Cavia porcellus RPSA – 40S ribosomal protein SA

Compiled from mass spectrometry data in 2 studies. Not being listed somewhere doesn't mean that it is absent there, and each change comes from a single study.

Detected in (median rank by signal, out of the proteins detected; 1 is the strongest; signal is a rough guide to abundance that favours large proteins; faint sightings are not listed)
- sclera | #570 of 6100 (1 study)
- choroid | #720 of 6700 (1 study)
- retina | #800 of 6600 (1 study)
- cochlea | #510 of 1300 (1 study)